# eif-6 – Eukaryotic translation initiation factor 6 in Caenorhabditis elegans [O62106]

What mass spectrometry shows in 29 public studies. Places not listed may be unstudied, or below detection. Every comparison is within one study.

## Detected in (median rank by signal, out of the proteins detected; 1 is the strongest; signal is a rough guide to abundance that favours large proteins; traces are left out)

• whole organism [#420 of 4500 (5 studies, 320 to 1000)]
• gravid adult [#360 of 3400 (1 study)]
• whole body [#570 of 5100 (9 studies, middle half 340 to 710)]
• adult worm [#380 of 2100 (1 study)]
• gonad [#450 of 2500 (1 study)]
• L4 larva [#560 of 3800 (2 studies, 300 to 820)]
• embryo [#400 of 1900 (1 study)]
• whole worm [#340 of 1400 (1 study)]
• larva [#620 of 3300 (1 study)]
• whole animal [#830 of 4700 (4 studies, 570 to 1500)]
• dauer larva [#780 of 3100 (1 study)]
• young adult [#1400 of 5200 (2 studies, 1400 to 1500)]
• intestine [#970 of 2100 (1 study)]

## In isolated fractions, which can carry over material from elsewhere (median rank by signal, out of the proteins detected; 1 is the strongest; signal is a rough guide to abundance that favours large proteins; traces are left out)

• L4 larva, mitochondria [#430 of 5900 (1 study)]
• whole animal, insoluble fraction [#870 of 3900 (1 study)]
• whole-animal lysate, soluble fraction [#1100 of 4000 (1 study)]

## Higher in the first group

• whole adult C. elegans worms; day 5 vs day 1 of adulthood, wild type: 1.6-fold (n=4)
• whole adult C. elegans worms; day 15 vs day 1 of adulthood, wild type: 2-fold (n=4)
• whole adult Caenorhabditis elegans worms fed E. coli HT115; ncl-1 RNAi vs control RNAi at adult day 6: 1.8-fold (n=5)
• whole adult Caenorhabditis elegans worms fed E. coli HT115; ncl-1 RNAi vs control RNAi at adult day 12: 1.9-fold (n=5)

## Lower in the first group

• insoluble protein aggregates from Caenorhabditis elegans; day 6 vs day 0, wild type: 1.9-fold (n=3)

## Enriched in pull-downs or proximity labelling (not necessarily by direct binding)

• antiserum co-immunoprecipitations from lysate of mixed-stage Caenorhabditis elegans worms; Sip1 pull-down vs pre-immune serum control, at 37 °C: 2.7-fold (n=3)
• antiserum co-immunoprecipitations from lysate of mixed-stage Caenorhabditis elegans worms; Hsp16.2 pull-down vs pre-immune serum control, at 37 °C: 2.8-fold (n=3)

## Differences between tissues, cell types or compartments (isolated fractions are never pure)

• Caenorhabditis elegans; gonad vs intestine, single-worm tissue: 3.4-fold higher (n=6)
• Caenorhabditis elegans; gonad vs intestine, tissue pooled from five worms: 2.1-fold higher (n=4)
• Caenorhabditis elegans; gonad vs intestine: 7.8-fold higher (n=3)